Homo sapiens GTF2A1 (Transcription initiation factor IIA subunit 1)

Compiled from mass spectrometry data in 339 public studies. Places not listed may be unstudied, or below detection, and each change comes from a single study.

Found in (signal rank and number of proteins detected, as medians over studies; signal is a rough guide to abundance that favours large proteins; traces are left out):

telencephalic organoids [#750 of 5900 (1 study)]
neurons [#980 of 5800 (1 study)]
double-positive cells [#1100 of 5800 (1 study)]
neural retina [#460 of 810 (1 study)]
MEG-01 cells [#1600 of 7400 (1 study)]
pluripotent stem cells [#1600 of 5600 (1 study)]
SK-N-BE(2) cells [#1900 of 7600 (1 study)]
VL-17A cells [#1700 of 6100 (1 study)]
BEAS-2B cells [#1600 of 5100 (2 studies, 790 to 2400)]
LUHMES cells [#1600 of 4700 (2 studies, 1500 to 1700)]
SK-BR-3 cells [#1600 of 4500 (2 studies, 1400 to 1800)]
HEK293T cells [#2000 of 7200 (15 studies, middle half 1400 to 3100)]
AMO-1 cells [#1700 of 5300 (1 study)]
HCT-15 cells [#1900 of 5900 (2 studies, 350 to 3500)]
OVCAR-3 cells [#2300 of 8700 (2 studies, 2300 to 2400)]
SK-N-BE(2)-C cells [#1700 of 4700 (1 study)]
differentiated neural progenitor cells [#2000 of 5900 (1 study)]
Jurkat cells [#2100 of 6700 (8 studies, middle half 1700 to 2800)]
kidney organoids [#1500 of 3500 (1 study)]
IMR-90 cells [#2300 of 7500 (1 study)]
A2780 cells [#2300 of 7600 (2 studies, 1500 to 3000)]
DKFZ-BT40 cells [#2000 of 5600 (1 study)]
chronic lymphocytic leukemia cells [#1700 of 4000 (2 studies, 1300 to 2100)]
EBC-1 cells [#1900 of 5000 (2 studies, 1200 to 2700)]
iPSC-derived dopaminergic neurons [#2600 of 8800 (1 study)]
neural progenitor cells [#2400 of 7300 (3 studies, 920 to 2600)]
OV81.2 cells [#2400 of 7200 (1 study)]
vertebra [#2100 of 5700 (1 study)]
colorectal cancer organoids [#2200 of 6200 (1 study)]
H1975 cells [#1600 of 3000 (1 study)]
endothelial colony forming cells [#2600 of 8300 (1 study)]
dermal fibroblasts [#2500 of 7100 (2 studies, 1400 to 3600)]
skull [#2100 of 5100 (1 study)]
prostate cancer cells [#2800 of 8400 (2 studies, 1400 to 4100)]
MD55A3 cells [#2700 of 7700 (1 study)]
synovial fibroblasts [#1900 of 4100 (2 studies, 140 to 3700)]
U-937 cells [#1900 of 4000 (2 studies, 1800 to 2100)]
T47D cells [#2000 of 4300 (2 studies, 1500 to 2500)]
LNCaP cells [#2500 of 6600 (3 studies, 1800 to 4400)]
LP-1 cells [#2800 of 8100 (1 study)]
hTERT RPE-1 cells [#2800 of 7800 (2 studies, 2200 to 3300)]
EA.hy926 cells [#2800 of 7900 (2 studies, 1900 to 3700)]
glioblastoma [#2500 of 6400 (3 studies, 1500 to 3300)]
H460 cells [#1800 of 3000 (1 study)]
cardiac organoids [#2000 of 3900 (1 study)]
HCC1937 cells [#2000 of 4100 (1 study)]
HEK293 Flp-In cells [#3000 of 8400 (1 study)]
neural stem cells [#3000 of 8400 (2 studies, 2200 to 3800)]
OPM-2 cells [#3000 of 8100 (1 study)]
A375 cells [#2700 of 6800 (5 studies, 860 to 5600)]
MV4-11 cells [#2800 of 7000 (4 studies, 1600 to 6100)]
transplanted colon organoids [#2700 of 6700 (1 study)]
BT-20 cells [#2100 of 4000 (1 study)]
DKFZ-BT66 cells [#2600 of 5700 (1 study)]
iPSC-derived cardiomyocytes [#3600 of 11000 (1 study)]
DLD-1 cells [#3300 of 9300 (2 studies, 2100 to 4500)]
MM.1S cells [#2700 of 6100 (4 studies, 2400 to 4500)]
HT-1080 cells [#3100 of 8200 (3 studies, 3100 to 4000)]
Merkel cell carcinoma xenograft tumor (Homo sapiens with Mus musculus) [#3600 of 11000 (1 study)]
HUVEC [#3200 of 8500 (3 studies, 2900 to 3600)]
medulloblastoma [#3100 of 7700 (2 studies, 2900 to 3300)]
dental pulp stem cells [#2300 of 4400 (1 study)]
BT-549 cells [#2800 of 6100 (2 studies, 2500 to 3100)]
iPSC-derived neuronal cells [#3200 of 7600 (1 study)]
medulloblastoma tumor [#3300 of 8300 (1 study)]
PeTa cells [#2200 of 3700 (1 study)]
MOLT-4 cells [#2900 of 6100 (1 study)]
Kasumi-1 cells [#2400 of 4300 (2 studies, 2300 to 2600)]
AGS cells [#2700 of 5300 (3 studies, 2200 to 2900)]
articular chondrocytes [#3200 of 7200 (1 study)]
HMC3 cells [#3400 of 8100 (2 studies, 2100 to 4600)]
lymphoma cell lines [#3600 of 9100 (1 study)]
BT-474 cells [#2900 of 6100 (3 studies, 2200 to 4200)]
neutrophils [#2700 of 5000 (1 study)]
melanoma cells [#3300 of 7400 (1 study)]
MelJuSo cells [#3200 of 6700 (1 study)]
pheochromocytoma cells [#2300 of 3600 (1 study)]
SUM159PT cells [#3100 of 6400 (1 study)]
aortic endothelial cells [#3600 of 8600 (1 study)]
SH-SY5Y cells [#3400 of 7500 (9 studies, middle half 3100 to 4500)]
Hs 578T cells [#2900 of 5500 (1 study)]
T cells [#2900 of 5400 (1 study)]
cancer-associated fibroblasts [#3100 of 6400 (1 study)]
cardiac endothelial cells [#3600 of 8400 (1 study)]
OV231 cells [#3400 of 7200 (1 study)]
brain endothelial cells [#3700 of 8500 (1 study)]
iPSC-derived midbrain progenitor cells [#3300 of 6700 (1 study)]
HEL cells [#3000 of 5500 (1 study)]
pericytes (Homo sapiens with Severe acute respiratory syndrome coronavirus 2) [#3200 of 6500 (1 study)]
MCF-7 cells [#3200 of 6400 (9 studies, middle half 2900 to 4100)]
BeWo b30 cells [#2600 of 4000 (1 study)]
22Rv1 cells [#3100 of 6000 (3 studies, 2700 to 4100)]
liver endothelial cells [#3700 of 8400 (1 study)]
kidney endothelial cells [#3700 of 8500 (1 study)]
LOUCY cells [#2500 of 3600 (1 study)]
epidermis of skin equivalent [#2500 of 3700 (1 study)]
cervical squamous cell carcinoma cells [#3300 of 6300 (1 study)]
HK-2 cells (Homo sapiens with Severe acute respiratory syndrome coronavirus 2) [#2700 of 4300 (1 study)]
lung [#3600 of 7800 (2 studies, 3200 to 4000)]
HT-29 cells [#3800 of 8600 (2 studies, 3200 to 4400)]
AML cells [#3400 of 6600 (1 study)]
HCT116 cells [#3400 of 6700 (15 studies, middle half 2800 to 4500)]
breast tumor [#2900 of 4900 (1 study)]
MDA-MB-231 cells [#2900 of 4900 (13 studies, middle half 2100 to 3300)]
leukemic stem/progenitor cells [#3700 of 7800 (1 study)]
mobilized peripheral blood CD34+ cells [#3800 of 8300 (1 study)]
K562 cells [#3500 of 7000 (12 studies, middle half 2400 to 4000)]
NB1 cells [#3900 of 8300 (2 studies, 3400 to 4300)]
Huh7 xenograft tumor (Homo sapiens with Mus musculus) [#2800 of 4400 (1 study)]
NCI-H2030 cells [#3400 of 6200 (1 study)]
NT2-D1 cells [#3000 of 4800 (1 study)]
HepG2 cells [#3800 of 7800 (11 studies, middle half 3000 to 4300)]
QBI-293 cells [#3600 of 7000 (1 study)]
lung endothelial cells [#4000 of 8500 (1 study)]
pericytes (Homo sapiens with Human immunodeficiency virus 1 with Severe acute respiratory syndrome coronavirus 2) [#3500 of 6500 (1 study)]
Panc-1 cells [#3700 of 7200 (4 studies, 2700 to 5600)]
PC-3 cells [#3800 of 7500 (4 studies, 2700 to 4900)]
EGI-1 cells [#3300 of 5800 (1 study)]
skin-derived mast cells [#2800 of 4100 (1 study)]
A549-ACE2 cells (Homo sapiens with Severe acute respiratory syndrome coronavirus 2) [#3300 of 5700 (3 studies, 3100 to 3900)]
OVCAR-8 cells [#3600 of 6600 (1 study)]
skin organoid epidermis [#3700 of 7100 (1 study)]
U-87 MG cells [#4000 of 7900 (2 studies, 3600 to 4300)]
THP-1 macrophages [#3300 of 5600 (1 study)]
HEK293 cells [#3800 of 7100 (22 studies, middle half 2600 to 4500)]
SW480 cells [#4000 of 7900 (5 studies, 2900 to 5800)]
blood outgrowth endothelial cells [#4100 of 8300 (1 study)]
stem cell-derived cerebral organoids [#3400 of 5600 (1 study)]
A549-hACE2 cells (Homo sapiens with Severe acute respiratory syndrome coronavirus 2) [#3700 of 6700 (1 study)]
Flp-In 293 cells [#4000 of 7700 (1 study)]
BE(2)-C cells [#3900 of 7400 (1 study)]
MCF10A cells [#3900 of 7300 (4 studies, 2700 to 4800)]
NALM-6 cells [#4100 of 8100 (1 study)]
cancer cell lines [#3800 of 6900 (2 studies, 2700 to 5000)]
A549-hACE2 cells [#3800 of 6700 (1 study)]
SNU-C5 cells (Homo sapiens with Escherichia coli) [#4400 of 9100 (1 study)]
monocyte-derived macrophages [#3700 of 6300 (2 studies, 3600 to 3800)]
SNU-C5 cells [#4100 of 8000 (1 study)]
THP-1 cells [#3600 of 6000 (3 studies, 2200 to 3900)]
coronary artery endothelial cells [#3200 of 4800 (1 study)]
stem cell-derived islets [#3200 of 4700 (1 study)]
U2OS cells [#4000 of 7400 (9 studies, middle half 3700 to 4500)]
GAMG cells [#4000 of 7400 (1 study)]
NCI-H23 cells [#3500 of 5400 (2 studies, 1400 to 5500)]
bone marrow mesenchymal stromal cells [#3600 of 5800 (1 study)]
embryonic stem cells [#4500 of 9000 (3 studies, 4100 to 5700)]
CD4+ T cells [#4200 of 7700 (2 studies, 3100 to 5300)]
Ewing sarcoma cells [#4100 of 7300 (1 study)]
SW620 cells [#4300 of 7900 (1 study)]
memory T cells [#3600 of 5500 (1 study)]
dermal microvascular endothelial cells [#3900 of 6500 (1 study)]
induced pluripotent stem cells [#4300 of 8000 (7 studies, 1500 to 5800)]
HAP1 cells [#4000 of 7000 (5 studies, 1900 to 5300)]
naive T cells [#3600 of 5400 (1 study)]
A549-ACE2 cells [#3700 of 5700 (2 studies, 3400 to 3900)]
HPNE cells [#3400 of 4900 (1 study)]
cholangiocytes [#4200 of 7500 (1 study)]
PSN1 cells [#4600 of 8900 (1 study)]
LS180 cells [#5100 of 11000 (1 study)]
Calu-3 cells (Homo sapiens with Severe acute respiratory syndrome coronavirus 2) [#4200 of 7500 (2 studies, 3800 to 4700)]
Calu-3 cells [#4200 of 7400 (2 studies, 3600 to 4900)]
NCI-H660 cells [#4800 of 9500 (1 study)]
T24 cells [#3700 of 5700 (3 studies, 330 to 3700)]
KG-1a cells [#3800 of 6000 (1 study)]
Ramos cells [#4000 of 6600 (3 studies, 2800 to 4500)]
colorectal tumor [#4400 of 8000 (2 studies, 3300 to 5600)]
A549 cells [#4500 of 8200 (4 studies, 4000 to 4700)]
induced neurons [#4000 of 6500 (2 studies, 2100 to 6000)]
BJ-5ta cells [#4000 of 6400 (1 study)]
A549 cells (Homo sapiens with Human adenovirus C serotype 5) [#3700 of 5600 (1 study)]
cerebral organoids [#4100 of 6800 (3 studies, 2800 to 5200)]
ovarian tumor [#4700 of 8900 (1 study)]
pericytes [#4100 of 6500 (1 study)]
MEL202 R625G-DEG cells [#4600 of 7900 (1 study)]
2-cell embryo [#4000 of 6100 (1 study)]
WM239A cells [#4400 of 7200 (1 study)]
colon organoids [#4500 of 7500 (1 study)]
MRC-5 cells (Homo sapiens with Simian adenovirus Y25 with Severe acute respiratory syndrome coronavirus 2) [#4000 of 5900 (1 study)]
A431 cells [#4100 of 6200 (2 studies, 3000 to 5200)]
MDA-MB-468 cells [#5500 of 11000 (1 study)]
SW1990 cells [#4400 of 7000 (1 study)]
MIA PaCa-2 cells [#4700 of 7700 (2 studies, 4500 to 4900)]
1321N1 cells [#5500 of 11000 (1 study)]
CD8+ CAR-T cells [#4300 of 6400 (1 study)]
GP2d cells [#4200 of 6200 (1 study)]
HaCaT cells [#5100 of 9000 (2 studies, 4900 to 5300)]
RKO cells [#4600 of 7300 (2 studies, 4200 to 5000)]
MCF7 and T47D cells [#4700 of 7400 (1 study)]
GSC456 glioblastoma stem cells [#4600 of 7000 (1 study)]
breast [#4700 of 7300 (1 study)]
SK-MEL-2 cells [#4500 of 6600 (1 study)]
metastatic pancreatic ductal adenocarcinoma tumor [#4800 of 7000 (1 study)]
LM2 cells [#4800 of 7100 (1 study)]
Flp-In T-REx 293 cells [#5200 of 8300 (1 study)]
KBM-7 cells [#5000 of 7500 (1 study)]
foreskin fibroblasts [#5400 of 9000 (1 study)]
iPSC-derived macrophages [#5500 of 9100 (1 study)]
Caco-2 cells (Homo sapiens with Severe acute respiratory syndrome coronavirus 2) [#4900 of 7400 (1 study)]
Caco-2 cells [#5000 of 7400 (1 study)]
OCI-Ly1 cells [#5100 of 7900 (1 study)]
1BR3-hTERT cells [#5000 of 7400 (1 study)]
gastric cancer cell lines [#5000 of 7500 (1 study)]
head and neck squamous cell carcinoma tumor [#5700 of 9200 (1 study)]
HMy2.C1R cells [#5200 of 7700 (1 study)]
LPS141 cells [#5700 of 8200 (1 study)]
T-REx-293 cells [#6000 of 8900 (1 study)]
embryoid bodies [#6200 of 9500 (1 study)]
SK-MEL-28 cells [#7100 of 11000 (1 study)]

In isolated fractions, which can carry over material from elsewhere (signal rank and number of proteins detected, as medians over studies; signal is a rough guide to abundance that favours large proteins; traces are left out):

T-47D cells, extracellular vesicles [#130 of 690 (1 study)]
IMR-90 cells, soluble fraction [#2000 of 7100 (1 study)]

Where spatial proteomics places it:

cytosol (UniProt gives nucleus) [U2OS cells, HEK293 cells, iNeurons, CFBE41o- cells]
cytosol, including cytoskeleton (UniProt gives nucleus) [HCC827 cells, NCI-H322 cells]

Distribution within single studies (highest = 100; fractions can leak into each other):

SK-MEL-1 cells 100, A375 cells 75, RPMI-7951 cells 59, SH-4 cells 45, down to G-361 cells 32
PH5CH hepatocytes 100, HLE cells 59, Huh7 cells 50, HLF cells 48, down to PLC/PRF/5 cells 17
PH5CH cells 100, PH5CH-LTm cells 81, PH5CM-LTb1 cells 80, HLE cells 60, down to PLC/PRF/5 cells 17

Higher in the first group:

human A673 Ewing sarcoma cells | 3D culture vs 2D adherent culture, control shGFP cells | 1.6x (n=3)
H9 human embryonic stem cells differentiating into induced neurons by NGN2 induction | day 1 vs day 0 of neuronal differentiation | 1.4x (n=2)
H9 human embryonic stem cells differentiating into induced neurons by NGN2 induction | day 2 vs day 0 of neuronal differentiation | 1.7x (n=2)
H9 human embryonic stem cells differentiating into induced neurons by NGN2 induction | day 4 vs day 0 of neuronal differentiation | 1.9x (n=2)
H9 human embryonic stem cells differentiating into induced neurons by NGN2 induction | day 6 vs day 0 of neuronal differentiation | 2.3x (n=2); this study has 2 more such comparisons
human induced pluripotent stem cells 201B7 vs human dermal fibroblasts HDF1388 in culture | iPSC 201B7 vs parental dermal fibroblasts | 2.8x (n=3)
formalin-fixed paraffin-embedded liver tissue from patients with hepatocellular carcinoma | lymphocyte-rich hepatocellular carcinoma vs adjacent normal tissue | 2.7x (n=13)
human LNCaP prostate cancer cells vs human RWPE-1 benign prostate epithelial cells | LNCaP prostate cancer cells vs benign RWPE-1 cells, both in MEM | 2.1x (n=3)
human MCF-7 breast cancer cells | FGF2 (24 h) vs control | 1.5x (n=3)
WHO grade I meningioma tumour tissue from patients | formalin-fixed paraffin-embedded vs fresh frozen preservation | 2.4x (n=8)
human NCI-H1944 lung adenocarcinoma cells | IFN-γ (48 h) vs no IFN-γ, both with negative control siRNA | 1.4x (n=3)
human high-grade serous ovarian cancer cells | BCL2 inhibitor (72 h) vs DMSO | 1.7x (n=3)

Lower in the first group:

human A1847 ovarian cancer cells | dBET6-resistant vs parental | 8.2x (n=4)
human HEK293T cells | chronic heat stress 39 °C for 1 day vs 37 °C, wild type | 1.8x (n=3)
human HEK293T cells | MG132 vs DMSO in cysteine-free medium | 1.6x (n=4)
human Ff-I01 iPSCs differentiated into hepatocyte-like cells in 2D culture | day 7 of differentiation vs day 0 iPSCs | 1.3x (n=3)
human Ff-I01 iPSCs differentiated into hepatocyte-like cells in 2D culture | day 9 of differentiation vs day 0 iPSCs | 1.3x (n=3)
human Ff-I01 iPSCs differentiated into hepatocyte-like cells in 2D culture | day 11 of differentiation vs day 0 iPSCs | 1.9x (n=3)
human Ff-I01 iPSCs differentiated into hepatocyte-like cells in 2D culture | day 13 of differentiation vs day 0 iPSCs | 2.7x (n=3); this study has 2 more such comparisons
human MCF7 breast cancer cells | long-term estrogen-deprived (LTED) vs parental, both serum-starved and unstimulated | 2x (n=3)
human MCF7 breast cancer cells | tamoxifen-resistant (TAMR) vs parental, both serum-starved and unstimulated | 2.2x (n=3)
human MDA-MB-231 breast cancer cells | NEDD4 siRNA knockdown vs control siRNA | 1.4x (n=3)
human MDA-MB-231 breast cancer cells | palbociclib (7 days) vs DMSO, in serum-containing medium | 2x (n=2)
human MDA-MB-231 breast cancer cells | palbociclib (7 days) vs DMSO, serum-free medium for the last 24 h | 1.7x (n=3)
human PC3 prostate cancer cells vs human RWPE-1 benign prostate epithelial cells | PC3 prostate cancer cells vs benign RWPE-1 cells, both in MEM | 1.6x (n=3)
human PC3 cells | compound T (48 h) vs DMSO | 1.5x (n=3)
human ReNcell neural stem cells differentiated into neurons | day 8 vs day 0 of neuronal induction, 2D culture | 1.5x (n=2)
human ReNcell neural stem cells differentiated into neurons | day 18 vs day 0 of neuronal induction, 2D culture | 2x (n=2)
human ReNcell neural stem cells differentiated into neurons | day 8 vs day 0 of neuronal induction, 3D culture | 1.8x (n=2)
human ReNcell neural stem cells differentiated into neurons | day 18 vs day 0 of neuronal induction, 3D culture | 2.5x (n=2)
human RPE1 cells arrested in G1 with palbociclib | palbociclib 6 days vs 2 days | 1.5x (n=3)
human RPE1 cells arrested in G1 with palbociclib | palbociclib alone (enlarged) vs palbociclib plus Torin1 for 6 days | 1.4x (n=3)
human RPE1 cells arrested in G1 with palbociclib | enlarged cells vs contact-inhibited cells, both in palbociclib for 6 days | 1.3x (n=3)
human SH-SY5Y neuroblastoma cells | retinoic acid in 10% FBS for 6 days vs undifferentiated | 3.9x (n=3)
human SH-SY5Y neuroblastoma cells | retinoic acid in 3% FBS for 6 days vs undifferentiated | 1.9x (n=3)
human SH-SY5Y neuroblastoma cells | differentiation for 10 days vs undifferentiated, wild type | 1.5x (n=3)
human SU-DHL-6 diffuse large B cell lymphoma cells | DOT1L inhibitor plus EZH2 inhibitor vs DMSO | 1.8x (n=4)

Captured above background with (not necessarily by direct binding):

streptavidin pull-downs of biotinylated proteins from human AD-293 cells transiently expressing BirA* fusions, grown with biotin | BirA*-TLK2 pull-down vs BirA* alone | 2.5x (n=9)
BioID streptavidin pull-downs of BirA*-GR from human Flp-In T-REx 293 cells vs streptavidin pull-downs of BirA* control from human Flp-In T-REx 293 cells | BirA*-GR pull-down vs BirA* alone, both with dexamethasone | quantified only in GR Dex (n=2)
BioID proximity-labeling pull-downs from human Flp-In T-REx 293 cells | BirA-ADAR1 p110 EAA mutant vs BirA-GFP, untreated | quantified only in p110 EAA untreated (n=3)
BioID proximity-labeling pull-downs from human Flp-In T-REx 293 cells | BirA-ADAR1 p110 EAA mutant vs BirA-GFP, both poly(I:C) treated | 2.4x (n=3)
GlcNAz click-chemistry pull-downs from human HEK293T cells | GlcNAz labeling vs no GlcNAz | 12x (n=3)
streptavidin pull-downs of biotinylated proteins from human HEK293T cells expressing BioID-Myc constructs | BioID-Myc-EYA4 pull-down vs BioID-Myc alone | 4.7x (n=4)
streptavidin-bead pull-downs from human HEK293T cell lysate | nucleosome pull-down vs empty beads | quantified only in nucleosome (n=3)
streptavidin pull-downs of biotinylated proteins from human HEK293T cells | split TurboID tau repeat domain proximity labeling vs mock transfection | quantified only in split TurboID TauRD (n=6)
His6-tagged bait pull-downs on m-IMAC columns from human MCF-7 cell lysate | His6-Max pull-down vs His6-GFP control pull-down | 3x (n=3, technical repeats)
streptavidin pull-downs of biotinylated proteins from human MRC-5/hTERT lung fibroblasts expressing TurboID fusions | IRF9-TurboID vs TurboID-GFP, both with IFN-α2 for 20 min | 9.9x (n=3)
streptavidin pull-downs from human U2OS cell lines stably expressing TurboID constructs | TurboID-PML 3MAS mutant vs TurboID alone | 4.2x (n=3)

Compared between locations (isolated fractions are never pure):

Homo sapiens culture medium | CAF secretome vs colorectal cancer cell secretome | 1.5x lower (n=9)
Homo sapiens | foreskin fibroblasts vs H9 embryonic stem cells | 1.4x lower (n=3)
Homo sapiens | HepG2 cells vs PH5CH hepatocytes | 3.2x lower (n=3)
human neural stem cells | nucleus vs cytosol | 2.2x lower (n=4)
Homo sapiens | skull vs pelvis | 1.9x higher (n=15)

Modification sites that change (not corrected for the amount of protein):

S316 and/or S321 phosphorylation (P52655): differentiated human SGBS adipocytes at day 12 | 2 µM rosiglitazone vs solvent control | quantified only in rosiglitazone (n=4)